Equus caballus CRIP1 (Cysteine rich protein 1) [A0A3Q2KSQ5]

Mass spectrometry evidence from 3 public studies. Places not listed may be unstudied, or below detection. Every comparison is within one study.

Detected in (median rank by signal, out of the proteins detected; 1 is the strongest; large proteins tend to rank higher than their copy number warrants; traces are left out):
* left atrium: rank 530 of 3100 (1 study)
* right atrium: rank 550 of 3000 (1 study)
* common digital extensor tendon: rank 620 of 3800 (1 study)
* deep digital flexor tendon: rank 670 of 3900 (1 study)
* superficial digital flexor tendon: rank 750 of 4600 (1 study)
* left ventricle: rank 770 of 2700 (1 study)
* myofibroblasts: rank 1100 of 3200 (1 study)